Caenorhabditis elegans TBC (Tre-2/Bub2/Cdc16) domain family (tbc-14) [A0A168H1X0]

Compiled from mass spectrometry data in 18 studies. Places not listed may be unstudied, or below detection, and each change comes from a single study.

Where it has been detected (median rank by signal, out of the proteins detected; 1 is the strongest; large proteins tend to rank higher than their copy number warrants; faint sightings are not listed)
• dauer larva	#1200 of 3100 (1 study)
• whole worm	#880 of 1400 (1 study)
• embryo	#1100 of 1900 (1 study)
• whole organism	#1900 of 4100 (6 studies, 1200 to 2200)
• whole animal	#2000 of 4700 (2 studies, 1900 to 2200)
• young adult	#2200 of 5200 (2 studies, 1300 to 3200)
• larva	#2000 of 3300 (1 study)
• whole body	#2600 of 5100 (4 studies, 2300 to 2700)

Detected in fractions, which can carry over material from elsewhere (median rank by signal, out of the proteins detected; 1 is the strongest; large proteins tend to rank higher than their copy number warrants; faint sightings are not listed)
• whole-animal lysate, insoluble fraction	#610 of 2700 (1 study)
• whole-animal lysate, soluble fraction	#1100 of 4000 (1 study)

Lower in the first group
• L3 larvae (exiting dauer) vs dauer larvae, in whole daf-2(e1370) mutant Caenorhabditis elegans larvae: 6× (n=3)

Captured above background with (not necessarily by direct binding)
• Sip1 pull-down vs pre-immune serum control, at 20 °C, in antiserum co-immunoprecipitations from lysate of mixed-stage Caenorhabditis elegans worms: 3.1× (n=3)
• Hsp16.2 pull-down vs pre-immune serum control, at 20 °C, in antiserum co-immunoprecipitations from lysate of mixed-stage Caenorhabditis elegans worms: 2.8× (n=3)